Title: Putative keratin-87 protein (KRT87P) in Homo sapiens

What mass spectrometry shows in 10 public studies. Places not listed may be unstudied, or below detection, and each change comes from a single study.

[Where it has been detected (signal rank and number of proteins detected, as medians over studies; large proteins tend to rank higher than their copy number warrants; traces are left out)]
• bone marrow  #280 of 1900 (1 study)
• B-ALL cells  #440 of 1800 (1 study)
• skeletal muscle fibers  #1000 of 2200 (1 study)
• urothelial tumor cells  #2300 of 3700 (1 study)
• T cells  #2500 of 4000 (1 study)
• urothelial tumoroids  #2600 of 3800 (1 study)
• RKO cells  #4600 of 7300 (1 study)

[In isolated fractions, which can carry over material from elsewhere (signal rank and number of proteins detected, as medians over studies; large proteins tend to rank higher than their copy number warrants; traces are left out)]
• HepG2 cells, mitochondria  #440 of 1700 (1 study)
• umbilical vein endothelial cells, mitochondria  #650 of 2900 (1 study)
• adipocytes, mitochondria  #550 of 2000 (1 study)
• RS4;11 cells, cell surface  #730 of 2600 (1 study)